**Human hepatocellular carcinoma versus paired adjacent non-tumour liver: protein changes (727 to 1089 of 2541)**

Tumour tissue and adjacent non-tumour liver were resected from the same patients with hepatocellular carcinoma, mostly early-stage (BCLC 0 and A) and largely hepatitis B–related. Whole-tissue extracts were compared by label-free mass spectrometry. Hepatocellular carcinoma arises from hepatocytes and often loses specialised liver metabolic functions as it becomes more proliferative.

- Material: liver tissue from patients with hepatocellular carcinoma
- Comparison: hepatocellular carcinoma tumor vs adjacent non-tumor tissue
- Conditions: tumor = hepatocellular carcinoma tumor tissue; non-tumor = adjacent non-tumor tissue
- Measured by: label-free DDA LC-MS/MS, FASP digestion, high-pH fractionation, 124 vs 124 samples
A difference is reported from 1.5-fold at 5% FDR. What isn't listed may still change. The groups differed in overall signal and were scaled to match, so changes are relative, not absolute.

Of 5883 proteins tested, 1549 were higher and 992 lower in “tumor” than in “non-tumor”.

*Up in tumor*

| gene | description | factor | consistent replicates |
| --- | --- | --- | --- |
| PALLD | Palladin | 2.8x | 92/122 |
| RECQL | ATP-dependent DNA helicase Q1 | 2.8x | 118/123 |
| MRPS5 | Small ribosomal subunit protein uS5m | 2.8x | 108/121 |
| SLC1A4 | Neutral amino acid transporter A | 2.8x | 95/117 |
| HDAC2 | Histone deacetylase 2 | 2.8x | 106/120 |
| MEPCE | 7SK snRNA methylphosphate capping enzyme | 2.7x | 95/111 |
| DHX16 | Pre-mRNA-splicing factor ATP-dependent RNA helicase DHX16 | 2.7x | 104/113 |
| AKAP13 | A-kinase anchor protein 13 | 2.7x | 114/124 |
| SMC3 | Structural maintenance of chromosomes protein 3 | 2.7x | 109/124 |
| VCPIP1 | Deubiquitinating protein VCPIP1 | 2.7x | 108/122 |
| SLC4A1AP | Kanadaptin | 2.7x | 103/122 |
| RANBP2 | E3 SUMO-protein ligase RanBP2 | 2.7x | 116/124 |
| FKBP10 | Peptidyl-prolyl cis-trans isomerase FKBP10 | 2.7x | 59/76 |
| OTUD7B | OTU domain-containing protein 7B | 2.7x | 100/118 |
| COG2 | Conserved oligomeric Golgi complex subunit 2 | 2.7x | 110/124 |
| SNX27 | Sorting nexin-27 | 2.7x | 115/124 |
| SOAT1 | Sterol O-acyltransferase 1 | 2.7x | 60/79 |
| BROX | BRO1 domain-containing protein BROX | 2.7x | 110/123 |
| AP3D1 | AP-3 complex subunit delta-1 | 2.7x | 121/124 |
| ABCD1 | ATP-binding cassette sub-family D member 1 | 2.7x | 108/122 |
| MAN1B1 | Endoplasmic reticulum mannosyl-oligosaccharide 1,2-alpha-mannosidase | 2.7x | 106/122 |
| STX6 | Syntaxin-6 | 2.7x | 90/103 |
| DDX41 | Probable ATP-dependent RNA helicase DDX41 | 2.7x | 83/99 |
| SMARCA4 | SWI/SNF-related matrix-associated actin-dependent regulator of chromatin subfamily A member 4 | 2.7x | 102/120 |
| RASA1 | Ras GTPase-activating protein 1 | 2.7x | 95/110 |
| PAF1 | RNA polymerase II-associated factor 1 homolog | 2.7x | 89/109 |
| RPS6KA3 | Ribosomal protein S6 kinase alpha-3 | 2.7x | 108/124 |
| NELFE | Negative elongation factor E | 2.7x | 89/105 |
| KLC1 | Kinesin light chain 1 | 2.7x | 97/121 |
| FAM20B | Glycosaminoglycan xylosylkinase | 2.7x | 93/109 |
| MRTO4 | mRNA turnover protein 4 homolog | 2.7x | 78/94 |
| TMEM65 | Transmembrane protein 65 | 2.7x | 72/89 |
| THY1 | Thy-1 membrane glycoprotein | 2.7x | 111/124 |
| SERPINB1 | Leukocyte elastase inhibitor | 2.7x | 107/124 |
| ZCCHC8 | Zinc finger CCHC domain-containing protein 8 | 2.7x | 93/115 |
| MRPL24 | Large ribosomal subunit protein uL24m | 2.7x | 108/118 |
| NCBP1 | Nuclear cap-binding protein subunit 1 | 2.7x | 107/124 |
| G6PD | Glucose-6-phosphate 1-dehydrogenase | 2.7x | 103/124 |
| NUP205 | Nuclear pore complex protein Nup205 | 2.7x | 99/124 |
| SMARCA5 | SWI/SNF-related matrix-associated actin-dependent regulator of chromatin subfamily A member 5 | 2.7x | 101/121 |
| RBBP5 | Retinoblastoma-binding protein 5 | 2.7x | 104/119 |
| TMEM106B | Transmembrane protein 106B | 2.7x | 86/100 |
| TRRAP | Transformation/transcription domain-associated protein | 2.7x | 85/102 |
| HCFC1 | Host cell factor 1 | 2.7x | 117/124 |
| PAK4 | Serine/threonine-protein kinase PAK 4 | 2.7x | 74/87 |
| P3H1 | Prolyl 3-hydroxylase 1 | 2.7x | 109/124 |
| FLAD1 | FAD synthase | 2.7x | 111/124 |
| PTPN12 | Tyrosine-protein phosphatase non-receptor type 12 | 2.7x | 103/121 |
| ITGAX | Integrin alpha-X | 2.7x | 82/109 |
| OGT | UDP-N-acetylglucosamine--peptide N-acetylglucosaminyltransferase 110 kDa subunit | 2.7x | 108/121 |
| SDC4 | Syndecan-4 | 2.7x | 87/106 |
| CSTF2T | Cleavage stimulation factor subunit 2 tau variant | 2.7x | 100/120 |
| HSPH1 | Heat shock protein 105 kDa | 2.7x | 114/124 |
| IK | Protein Red | 2.7x | 96/108 |
| MRPS23 | Small ribosomal subunit protein mS23 | 2.7x | 99/117 |
| PARN | Poly(A)-specific ribonuclease PARN | 2.7x | 90/113 |
| CSNK1D | Casein kinase I isoform delta | 2.7x | 96/111 |
| RFC1 | Replication factor C subunit 1 | 2.7x | 84/103 |
| RALY | RNA-binding protein Raly | 2.7x | 110/123 |
| GLMP | Glycosylated lysosomal membrane protein | 2.7x | 82/103 |
| NUP153 | Nuclear pore complex protein Nup153 | 2.7x | 103/122 |
| RBM12 | RNA-binding protein 12 | 2.7x | 114/123 |
| PHF6 | PHD finger protein 6 | 2.6x | 76/93 |
| YTHDF2 | YTH domain-containing family protein 2 | 2.6x | 92/111 |
| VPS33A | Vacuolar protein sorting-associated protein 33A | 2.6x | 116/124 |
| AATF | Protein AATF | 2.6x | 57/73 |
| SEC23B | Protein transport protein Sec23B | 2.6x | 115/124 |
| PAPOLA | Poly(A) polymerase alpha | 2.6x | 103/119 |
| SRXN1 | Sulfiredoxin-1 | 2.6x | 67/93 |
| MRPS25 | Small ribosomal subunit protein mS25 | 2.6x | 101/114 |
| COG6 | Conserved oligomeric Golgi complex subunit 6 | 2.6x | 101/117 |
| USP8 | Ubiquitin carboxyl-terminal hydrolase 8 | 2.6x | 110/121 |
| MICAL1 | [F-actin]-monooxygenase MICAL1 | 2.6x | 75/96 |
| PCOLCE | Procollagen C-endopeptidase enhancer 1 | 2.6x | 71/96 |
| ACBD3 | Golgi resident protein GCP60 | 2.6x | 124/124 |
| UPF2 | Regulator of nonsense transcripts 2 | 2.6x | 109/121 |
| PRPF3 | U4/U6 small nuclear ribonucleoprotein Prp3 | 2.6x | 96/111 |
| MRPL16 | Large ribosomal subunit protein uL16m | 2.6x | 96/116 |
| MRPS34 | Small ribosomal subunit protein mS34 | 2.6x | 108/121 |
| SDF2 | Stromal cell-derived factor 2 | 2.6x | 82/103 |
| DHX36 | ATP-dependent DNA/RNA helicase DHX36 | 2.6x | 112/123 |
| ITIH3 | Inter-alpha-trypsin inhibitor heavy chain H3 | 2.6x | 102/122 |
| PPP4R1 | Serine/threonine-protein phosphatase 4 regulatory subunit 1 | 2.6x | 101/119 |
| EFEMP1 | EGF-containing fibulin-like extracellular matrix protein 1 | 2.6x | 81/111 |
| U2SURP | U2 snRNP-associated SURP motif-containing protein | 2.6x | 109/124 |
| TBL1XR1 | F-box-like/WD repeat-containing protein TBL1XR1 | 2.6x | 108/123 |
| MRPL19 | Large ribosomal subunit protein bL19m | 2.6x | 113/123 |
| UBE2O | (E3-independent) E2 ubiquitin-conjugating enzyme | 2.6x | 114/124 |
| PLOD3 | Multifunctional procollagen lysine hydroxylase and glycosyltransferase LH3 | 2.6x | 112/123 |
| BRD4 | Bromodomain-containing protein 4 | 2.6x | 87/105 |
| MRPL21 | Large ribosomal subunit protein bL21m | 2.6x | 105/118 |
| NUP155 | Nuclear pore complex protein Nup155 | 2.6x | 115/124 |
| TRMT5 | tRNA (guanine(37)-N(1))-methyltransferase | 2.6x | 77/86 |
| MRPL40 | Large ribosomal subunit protein mL40 | 2.6x | 98/116 |
| UTP25 | U3 small nucleolar RNA-associated protein 25 homolog | 2.6x | 86/98 |
| PRPF31 | U4/U6 small nuclear ribonucleoprotein Prp31 | 2.6x | 115/123 |
| RAD50 | DNA repair protein RAD50 | 2.6x | 114/123 |
| INPPL1 | Phosphatidylinositol 3,4,5-trisphosphate 5-phosphatase 2 | 2.6x | 92/113 |
| NUP107 | Nuclear pore complex protein Nup107 | 2.6x | 106/121 |
| RPRD1A | Regulation of nuclear pre-mRNA domain-containing protein 1A | 2.6x | 70/84 |
| PALS2 | Protein PALS2 | 2.6x | 106/120 |
| QRICH1 | Transcriptional regulator QRICH1 | 2.6x | 103/115 |
| SNRNP40 | U5 small nuclear ribonucleoprotein 40 kDa protein | 2.6x | 106/120 |
| TRMT2A | tRNA (uracil-5-)-methyltransferase homolog A | 2.6x | 80/97 |
| LUC7L3 | Luc7-like protein 3 | 2.6x | 109/123 |
| ALYREF | THO complex subunit 4 | 2.6x | 108/124 |
| ZC3H14 | Zinc finger CCCH domain-containing protein 14 | 2.6x | 93/109 |
| APLP2 | Amyloid beta precursor like protein 2 | 2.6x | 82/106 |
| LNPEP | Leucyl-cystinyl aminopeptidase | 2.6x | 85/104 |
| YLPM1 | YLP motif-containing protein 1 | 2.6x | 111/121 |
| INTS9 | Integrator complex subunit 9 | 2.6x | 77/94 |
| TACC2 | Transforming acidic coiled-coil-containing protein 2 | 2.6x | 94/111 |
| CSTF3 | Cleavage stimulation factor subunit 3 | 2.6x | 93/122 |
| TRMT1 | tRNA (guanine(26)-N(2))-dimethyltransferase | 2.6x | 90/101 |
| LARP4B | La-related protein 4B | 2.6x | 88/108 |
| COG8 | Conserved oligomeric Golgi complex subunit 8 | 2.6x | 101/111 |
| FAM169A | Soluble lamin-associated protein of 75 kDa | 2.6x | 73/99 |
| VPS51 | Vacuolar protein sorting-associated protein 51 homolog | 2.6x | 116/123 |
| MED23 | Mediator of RNA polymerase II transcription subunit 23 | 2.6x | 79/97 |
| TAOK3 | Serine/threonine-protein kinase TAO3 | 2.6x | 107/121 |
| PRKDC | DNA-dependent protein kinase catalytic subunit | 2.6x | 122/124 |
| IWS1 | Protein IWS1 homolog | 2.6x | 97/109 |
| COA7 | Cytochrome c oxidase assembly factor 7 | 2.6x | 88/109 |
| SRPK2 | SRSF protein kinase 2 | 2.6x | 107/120 |
| MRE11 | Double-strand break repair protein MRE11 | 2.5x | 110/124 |
| NEDD4L | E3 ubiquitin-protein ligase NEDD4-like | 2.5x | 108/118 |
| VIRMA | Protein virilizer homolog | 2.5x | 90/111 |
| CADM1 | Cell adhesion molecule 1 | 2.5x | 98/121 |
| NUP210 | Nuclear pore membrane glycoprotein 210 | 2.5x | 97/117 |
| GATAD2B | Transcriptional repressor p66-beta | 2.5x | 96/111 |
| GTF2E1 | General transcription factor IIE subunit 1 | 2.5x | 81/93 |
| TMF1 | TATA element modulatory factor | 2.5x | 92/114 |
| UAP1L1 | UDP-N-acetylhexosamine pyrophosphorylase-like protein 1 | 2.5x | 54/72 |
| SNW1 | SNW domain-containing protein 1 | 2.5x | 106/118 |
| STK39 | STE20/SPS1-related proline-alanine-rich protein kinase | 2.5x | 58/71 |
| ARFGEF2 | Brefeldin A-inhibited guanine nucleotide-exchange protein 2 | 2.5x | 114/124 |
| CHST13 | Carbohydrate sulfotransferase 13 | 2.5x | 77/98 |
| MRPL13 | Large ribosomal subunit protein uL13m | 2.5x | 102/121 |
| GOLT1B | Vesicle transport protein GOT1B | 2.5x | 96/110 |
| SMARCD2 | SWI/SNF-related matrix-associated actin-dependent regulator of chromatin subfamily D member 2 | 2.5x | 103/118 |
| AP3M1 | AP-3 complex subunit mu-1 | 2.5x | 115/124 |
| RBM3 | RNA-binding protein 3 | 2.5x | 77/98 |
| WFS1 | Wolframin | 2.5x | 87/109 |
| TM9SF1 | Transmembrane 9 superfamily member 1 | 2.5x | 110/120 |
| XRN1 | 5'-3' exoribonuclease 1 | 2.5x | 99/119 |
| TES | Testin | 2.5x | 93/123 |
| ANAPC7 | Anaphase-promoting complex subunit 7 | 2.5x | 80/91 |
| SVIL | Supervillin | 2.5x | 86/110 |
| DHX29 | ATP-dependent RNA helicase DHX29 | 2.5x | 118/124 |
| MYBBP1A | Myb-binding protein 1A | 2.5x | 89/117 |
| MRPS14 | Small ribosomal subunit protein uS14m | 2.5x | 93/110 |
| ATP2B1 | Plasma membrane calcium-transporting ATPase 1 | 2.5x | 106/123 |
| NTPCR | Cancer-related nucleoside-triphosphatase | 2.5x | 108/124 |
| TUBGCP3 | Gamma-tubulin complex component 3 | 2.5x | 97/116 |
| NDUFAF4 | NADH dehydrogenase [ubiquinone] 1 alpha subcomplex assembly factor 4 | 2.5x | 104/122 |
| NOSIP | Nitric oxide synthase-interacting protein | 2.5x | 78/91 |
| UBLCP1 | Ubiquitin-like domain-containing CTD phosphatase 1 | 2.5x | 115/123 |
| FXR1 | RNA-binding protein FXR1 | 2.5x | 119/122 |
| SRPK1 | SRSF protein kinase 1 | 2.5x | 97/118 |
| MRPL14 | Large ribosomal subunit protein uL14m | 2.5x | 91/108 |
| CARMIL1 | F-actin-uncapping protein LRRC16A | 2.5x | 56/73 |
| GGPS1 | Geranylgeranyl pyrophosphate synthase | 2.5x | 74/90 |
| GTF3C3 | General transcription factor 3C polypeptide 3 | 2.5x | 68/82 |
| SON | Protein SON | 2.5x | 88/111 |
| NELFB | Negative elongation factor B | 2.5x | 98/118 |
| DDX50 | ATP-dependent RNA helicase DDX50 | 2.5x | 73/84 |
| PDCD11 | Protein RRP5 homolog | 2.5x | 73/98 |
| PECAM1 | Platelet endothelial cell adhesion molecule | 2.5x | 116/123 |
| PLCG1 | 1-phosphatidylinositol 4,5-bisphosphate phosphodiesterase gamma-1 | 2.5x | 90/112 |
| SH3PXD2B | SH3 and PX domain-containing protein 2B | 2.5x | 71/94 |
| EXOG | Nuclease EXOG, mitochondrial | 2.5x | 63/73 |
| AACS | Acetoacetyl-CoA synthetase | 2.5x | 72/88 |
| RTF1 | RNA polymerase-associated protein RTF1 homolog | 2.5x | 95/115 |
| PCM1 | Pericentriolar material 1 protein | 2.5x | 86/111 |
| MRPL44 | Large ribosomal subunit protein mL44 | 2.5x | 115/123 |
| HEATR5B | HEAT repeat-containing protein 5B | 2.5x | 97/119 |
| NUDT19 | Acyl-coenzyme A diphosphatase NUDT19 | 2.5x | 75/97 |
| TRIM33 | E3 ubiquitin-protein ligase TRIM33 | 2.5x | 76/94 |
| MRPS15 | Small ribosomal subunit protein uS15m | 2.5x | 86/102 |
| KIF1B | Kinesin-like protein KIF1B | 2.5x | 88/121 |
| FIP1L1 | Pre-mRNA 3'-end-processing factor FIP1 | 2.5x | 96/114 |
| SERPINA5 | Plasma serine protease inhibitor | 2.4x | 85/108 |

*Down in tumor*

| gene | name | factor | consistent replicates |
| --- | --- | --- | --- |
| NDUFS6 | NADH dehydrogenase [ubiquinone] iron-sulfur protein 6, mitochondrial | 3x | 76/93 |
| EML1 | Echinoderm microtubule-associated protein-like 1 | 3x | 99/110 |
| HBD | Hemoglobin subunit delta | 3x | 107/124 |
| HMGCL | Hydroxymethylglutaryl-CoA lyase, mitochondrial | 3x | 120/124 |
| HYI | Putative hydroxypyruvate isomerase | 3x | 87/102 |
| NDUFS4 | NADH dehydrogenase [ubiquinone] iron-sulfur protein 4, mitochondrial | 3x | 103/120 |
| CYP4A22 | Cytochrome P450 4A22 | 3x | 21/24 |
| PTER | N-acetyltaurine hydrolase | 3x | 106/119 |
| ACO1 | Cytoplasmic aconitate hydratase | 3x | 117/124 |
| PON1 | Serum paraoxonase/arylesterase 1 | 3x | 107/124 |
| NDUFA12 | NADH dehydrogenase [ubiquinone] 1 alpha subcomplex subunit 12 | 3x | 117/124 |
| GNAO1 | Guanine nucleotide-binding protein G(o) subunit alpha | 3x | 67/81 |
| ALDH4A1 | Delta-1-pyrroline-5-carboxylate dehydrogenase, mitochondrial | 2.9x | 114/124 |
| MGST1 | Microsomal glutathione S-transferase 1 | 2.9x | 115/124 |
| HAGH | Hydroxyacylglutathione hydrolase, mitochondrial | 2.9x | 116/124 |
| ERLIN2 | Erlin-2 | 2.9x | 118/124 |
| PRKAB2 | 5'-AMP-activated protein kinase subunit beta-2 | 2.9x | 111/121 |
| CA1 | Carbonic anhydrase 1 | 2.9x | 107/124 |
| CAT | Catalase | 2.9x | 118/124 |
| GATD3 | Glutamine amidotransferase-like class 1 domain-containing protein 3, mitochondrial | 2.9x | 119/124 |
| NAXD | ATP-dependent (S)-NAD(P)H-hydrate dehydratase | 2.9x | 114/123 |
| SLU7 | Pre-mRNA-splicing factor SLU7 | 2.9x | 62/72 |
| TAT | Tyrosine aminotransferase | 2.9x | 64/85 |
| NDUFS5 | NADH dehydrogenase [ubiquinone] iron-sulfur protein 5 | 2.9x | 98/113 |
| SLC25A16 | Solute carrier family 25 member 16 | 2.9x | 64/76 |
| PTGR3 | Prostaglandin reductase 3 | 2.9x | 107/116 |
| CD5L | CD5 antigen-like | 2.9x | 102/122 |
| MT-ND5 | NADH-ubiquinone oxidoreductase chain 5 | 2.9x | 99/113 |
| TAPT1 | Transmembrane anterior posterior transformation protein 1 homolog | 2.9x | 95/113 |
| GNE | Bifunctional UDP-N-acetylglucosamine 2-epimerase/N-acetylmannosamine kinase | 2.9x | 105/123 |
| SIRT3 | NAD-dependent protein deacetylase sirtuin-3, mitochondrial | 2.9x | 95/116 |
| SLC6A12 | Sodium- and chloride-dependent betaine transporter | 2.8x | 48/66 |
| GSTA1 | Glutathione S-transferase A1 | 2.8x | 116/124 |
| ASGR2 | Asialoglycoprotein receptor 2 | 2.8x | 108/121 |
| CRYM | Ketimine reductase mu-crystallin | 2.8x | 82/107 |
| MGLL | Monoglyceride lipase | 2.8x | 105/123 |
| BAAT | Bile acid-CoA:amino acid N-acyltransferase | 2.8x | 92/122 |
| PLCB1 | 1-phosphatidylinositol 4,5-bisphosphate phosphodiesterase beta-1 | 2.8x | 51/68 |
| UGT1A7 | UDP-glucuronosyltransferase 1A7 | 2.8x | 66/89 |
| CLYBL | Citramalyl-CoA lyase, mitochondrial | 2.8x | 109/124 |
| D2HGDH | D-2-hydroxyglutarate dehydrogenase, mitochondrial | 2.8x | 75/96 |
| TPD52L1 | Tumor protein D53 | 2.8x | 76/101 |
| ACAT2 | Acetyl-CoA acetyltransferase, cytosolic | 2.8x | 113/124 |
| C11orf54 | Ester hydrolase C11orf54 | 2.8x | 113/124 |
| ECHDC1 | Ethylmalonyl-CoA decarboxylase | 2.8x | 114/124 |
| CTSG | Cathepsin G | 2.8x | 81/106 |
| FMO5 | Flavin-containing monooxygenase 5 | 2.8x | 105/124 |
| FXN | Frataxin, mitochondrial | 2.8x | 103/115 |
| MACROD1 | ADP-ribose glycohydrolase MACROD1 | 2.8x | 92/119 |
| THNSL1 | Threonine synthase-like 1 | 2.8x | 105/122 |
| NOTCH3 | Neurogenic locus notch homolog protein 3 | 2.7x | 58/72 |
| SRR | Serine racemase | 2.7x | 27/36 |
| NHERF2 | Na(+)/H(+) exchange regulatory cofactor NHE-RF2 | 2.7x | 106/121 |
| PCCA | Propionyl-CoA carboxylase alpha chain, mitochondrial | 2.7x | 112/124 |
| S100A9 | Protein S100-A9 | 2.7x | 87/123 |
| COQ9 | Ubiquinone biosynthesis protein COQ9, mitochondrial | 2.7x | 108/124 |
| GAMT | Guanidinoacetate N-methyltransferase | 2.7x | 114/124 |
| NDUFA8 | NADH dehydrogenase [ubiquinone] 1 alpha subcomplex subunit 8 | 2.7x | 109/124 |
| SCRN2 | Secernin-2 | 2.7x | 112/123 |
| ILVBL | 2-hydroxyacyl-CoA lyase 2 | 2.7x | 116/124 |
| RAB17 | Ras-related protein Rab-17 | 2.7x | 92/106 |
| DNAJC25 | DnaJ homolog subfamily C member 25 | 2.7x | 66/80 |
| ABCC6 | ATP-binding cassette sub-family C member 6 | 2.7x | 102/119 |
| MPDU1 | Mannose-P-dolichol utilization defect 1 protein | 2.7x | 111/122 |
| CYP2J2 | Cytochrome P450 2J2 | 2.7x | 102/119 |
| PAFAH2 | Platelet-activating factor acetylhydrolase 2, cytoplasmic | 2.7x | 81/103 |
| ABHD2 | Monoacylglycerol lipase ABHD2 | 2.7x | 44/57 |
| BRD8 | Bromodomain-containing protein 8 | 2.7x | 58/70 |
| SDHA | Succinate dehydrogenase [ubiquinone] flavoprotein subunit, mitochondrial | 2.7x | 118/124 |
| CES2 | Cocaine esterase | 2.7x | 103/123 |
| TMT1B | Thiol S-methyltransferase TMT1B | 2.7x | 113/124 |
| ENOSF1 | Mitochondrial enolase superfamily member 1 | 2.7x | 97/121 |
| CD81 | CD81 antigen | 2.7x | 118/124 |
| PLPBP | Pyridoxal phosphate homeostasis protein | 2.7x | 112/123 |
| LILRB5 | Leukocyte immunoglobulin-like receptor subfamily B member 5 | 2.7x | 46/57 |
| GSTM2 | Glutathione S-transferase Mu 2 | 2.7x | 68/85 |
| DHTKD1 | 2-oxoadipate dehydrogenase complex component E1 | 2.7x | 107/123 |
| ITGB3 | Integrin beta-3 | 2.7x | 69/89 |
| RNASE2 | Non-secretory ribonuclease | 2.7x | 32/40 |
| NDUFS1 | NADH-ubiquinone oxidoreductase 75 kDa subunit, mitochondrial | 2.7x | 120/124 |
| NDUFV1 | NADH dehydrogenase [ubiquinone] flavoprotein 1, mitochondrial | 2.7x | 120/124 |
| GOT1 | Aspartate aminotransferase, cytoplasmic | 2.7x | 114/124 |
| ACAT1 | Acetyl-CoA acetyltransferase, mitochondrial | 2.7x | 117/124 |
| CYP4F3 | Cytochrome P450 4F3 | 2.7x | 77/92 |
| ANXA3 | Annexin A3 | 2.7x | 71/96 |
| FCN3 | Ficolin-3 | 2.7x | 26/33 |
| SLC4A4 | Electrogenic sodium bicarbonate cotransporter 1 | 2.7x | 57/74 |
| NDUFB9 | NADH dehydrogenase [ubiquinone] 1 beta subcomplex subunit 9 | 2.7x | 114/124 |
| ALDH6A1 | Methylmalonate-semialdehyde/malonate-semialdehyde dehydrogenase [acylating], mitochondrial | 2.7x | 112/124 |
| NDUFA2 | NADH dehydrogenase [ubiquinone] 1 alpha subcomplex subunit 2 | 2.7x | 83/93 |
| JPH1 | Junctophilin-1 | 2.6x | 29/33 |
| ABCA8 | ABC-type organic anion transporter ABCA8 | 2.6x | 67/84 |
| APOL3 | Apolipoprotein L3 | 2.6x | 85/111 |
| ARSL | Arylsulfatase L | 2.6x | 92/117 |
| MT-ND1 | NADH-ubiquinone oxidoreductase chain 1 | 2.6x | 79/85 |
| HIBADH | 3-hydroxyisobutyrate dehydrogenase, mitochondrial | 2.6x | 112/124 |
| HMOX1 | Heme oxygenase 1 | 2.6x | 109/122 |
| DBI | Acyl-CoA-binding protein | 2.6x | 114/124 |
| EPB42 | Protein 4.2 | 2.6x | 60/81 |
| XIAP | E3 ubiquitin-protein ligase XIAP | 2.6x | 74/101 |
| AKR1A1 | Aldo-keto reductase family 1 member A1 | 2.6x | 120/124 |
| RGS19 | Regulator of G-protein signaling 19 | 2.6x | 82/105 |
| TMT1A | Thiol S-methyltransferase TMT1A | 2.6x | 113/124 |
| GALNS | N-acetylgalactosamine-6-sulfatase | 2.6x | 78/94 |
| AMT | Aminomethyltransferase, mitochondrial | 2.6x | 103/121 |
| NDUFB3 | NADH dehydrogenase [ubiquinone] 1 beta subcomplex subunit 3 | 2.6x | 110/122 |
| NDUFV2 | NADH dehydrogenase [ubiquinone] flavoprotein 2, mitochondrial | 2.6x | 113/124 |
| MMAA | Methylmalonic aciduria type A protein, mitochondrial | 2.6x | 105/124 |
| HMGCS2 | Hydroxymethylglutaryl-CoA synthase, mitochondrial | 2.6x | 111/124 |
| MSMO1 | Methylsterol monooxygenase 1 | 2.6x | 101/123 |
| NGRN | Neugrin | 2.6x | 62/82 |
| PAPSS2 | Bifunctional 3'-phosphoadenosine 5'-phosphosulfate synthase 2 | 2.6x | 111/124 |
| LCAT | Phosphatidylcholine-sterol acyltransferase | 2.6x | 53/58 |
| PSMB6 | Proteasome subunit beta type-6 | 2.6x | 106/121 |
| DAP3 | Small ribosomal subunit protein mS29 | 2.6x | 114/124 |
| ALDH9A1 | 4-trimethylaminobutyraldehyde dehydrogenase | 2.6x | 118/124 |
| TBXAS1 | Thromboxane-A synthase | 2.6x | 91/116 |
| TTC13 | Tetratricopeptide repeat protein 13 | 2.6x | 50/62 |
| ADIRF | Adipogenesis regulatory factor | 2.6x | 64/82 |
| PRDX4 | Peroxiredoxin-4 | 2.6x | 123/124 |
| RBP7 | Retinoid-binding protein 7 | 2.6x | 55/70 |
| PNPO | Pyridoxine-5'-phosphate oxidase | 2.6x | 111/124 |
| CFL2 | Cofilin-2 | 2.6x | 112/124 |
| PNP | Purine nucleoside phosphorylase | 2.5x | 115/124 |
| TTPA | Alpha-tocopherol transfer protein | 2.5x | 101/120 |
| CYP4F11 | Cytochrome P450 4F11 | 2.5x | 105/124 |
| NLRX1 | NLR family member X1 | 2.5x | 79/102 |
| APOD | Apolipoprotein D | 2.5x | 108/123 |
| BLVRB | Flavin reductase (NADPH) | 2.5x | 113/124 |
| STARD10 | START domain-containing protein 10 | 2.5x | 99/122 |
| RAB12 | Ras-related protein Rab-12 | 2.5x | 102/117 |
| PHYH | Phytanoyl-CoA dioxygenase, peroxisomal | 2.5x | 101/122 |
| DDT/DDTL | D-dopachrome decarboxylase | 2.5x | 103/122 |
| ACADVL | Very long-chain specific acyl-CoA dehydrogenase, mitochondrial | 2.5x | 120/124 |
| PPIF | Peptidyl-prolyl cis-trans isomerase F, mitochondrial | 2.5x | 105/121 |
| TTC7B | Tetratricopeptide repeat protein 7B | 2.5x | 64/78 |
| SDHC | Succinate dehydrogenase cytochrome b560 subunit, mitochondrial | 2.5x | 99/122 |
| NAPRT | Nicotinate phosphoribosyltransferase | 2.5x | 109/124 |
| SOD1 | Superoxide dismutase [Cu-Zn] | 2.5x | 113/124 |
| NDUFA13 | NADH dehydrogenase [ubiquinone] 1 alpha subcomplex subunit 13 | 2.5x | 113/124 |
| SORBS2 | Sorbin and SH3 domain-containing protein 2 | 2.5x | 89/120 |
| NDUFA10 | NADH dehydrogenase [ubiquinone] 1 alpha subcomplex subunit 10, mitochondrial | 2.5x | 114/124 |
| PLA2G12B | Group XIIB secretory phospholipase A2-like protein | 2.5x | 99/112 |
| HBG1 | Hemoglobin subunit gamma-1 | 2.5x | 91/120 |
| FCN2 | Ficolin-2 | 2.5x | 11/11 |
| SDHB | Succinate dehydrogenase [ubiquinone] iron-sulfur subunit, mitochondrial | 2.5x | 118/124 |
| BCHE | Cholinesterase | 2.5x | 55/71 |
| ECI1 | Enoyl-CoA delta isomerase 1, mitochondrial | 2.5x | 116/124 |
| NDUFB10 | NADH dehydrogenase [ubiquinone] 1 beta subcomplex subunit 10 | 2.5x | 108/123 |
| MTARC1 | Mitochondrial amidoxime-reducing component 1 | 2.5x | 78/106 |
| CYB5A | Cytochrome b5 | 2.5x | 118/124 |
| NDUFA6 | NADH dehydrogenase [ubiquinone] 1 alpha subcomplex subunit 6 | 2.5x | 104/117 |
| CD82 | CD82 antigen | 2.5x | 103/116 |
| ATP5PF | ATP synthase peripheral stalk subunit F6, mitochondrial | 2.5x | 106/124 |
| PLIN4 | Perilipin-4 | 2.5x | 62/87 |
| LIMS2 | LIM and senescent cell antigen-like-containing domain protein 2 | 2.5x | 95/108 |
| GPX4 | Phospholipid hydroperoxide glutathione peroxidase GPX4 | 2.5x | 114/124 |
| SORBS1 | Sorbin and SH3 domain-containing protein 1 | 2.5x | 107/124 |
| HP | Haptoglobin | 2.5x | 100/124 |
| SARAF | Store-operated calcium entry-associated regulatory factor | 2.4x | 71/89 |
| DECR1 | 2,4-dienoyl-CoA reductase [(3E)-enoyl-CoA-producing], mitochondrial | 2.4x | 112/124 |
| TLCD4 | TLC domain-containing protein 4 | 2.4x | 77/95 |
| EIF4G3 | Eukaryotic translation initiation factor 4 gamma 3 | 2.4x | 87/118 |
| PRTN3 | Myeloblastin | 2.4x | 63/84 |
| ACSS3 | Acyl-CoA synthetase short-chain family member 3, mitochondrial | 2.4x | 92/121 |
| C6orf120 | UPF0669 protein C6orf120 | 2.4x | 69/75 |
| SLC25A10 | Mitochondrial dicarboxylate carrier | 2.4x | 103/124 |
| MPC2 | Mitochondrial pyruvate carrier 2 | 2.4x | 102/121 |
| ENPP1 | Ectonucleotide pyrophosphatase/phosphodiesterase family member 1 | 2.4x | 95/122 |
| PCCB | Propionyl-CoA carboxylase beta chain, mitochondrial | 2.4x | 114/124 |
| ALDH7A1 | Alpha-aminoadipic semialdehyde dehydrogenase | 2.4x | 100/124 |
| FABP3 | Fatty acid-binding protein, heart | 2.4x | 91/119 |
| CD302 | CD302 antigen | 2.4x | 94/112 |
| PKLR | Pyruvate kinase PKLR | 2.4x | 102/123 |
| HINT2 | Adenosine 5'-monophosphoramidase HINT2 | 2.4x | 109/124 |
| ITPRID2 | Protein ITPRID2 | 2.4x | 69/84 |
| SH2B3 | SH2B adapter protein 3 | 2.4x | 39/50 |
| MAP7 | Ensconsin | 2.4x | 61/83 |
| BASP1 | Brain acid soluble protein 1 | 2.4x | 86/120 |
| NDUFC2/NDUFC2-KCTD14 | NADH dehydrogenase [ubiquinone] 1 subunit C2 | 2.4x | 69/88 |
| NIPBL | Nipped-B-like protein | 2.4x | 82/109 |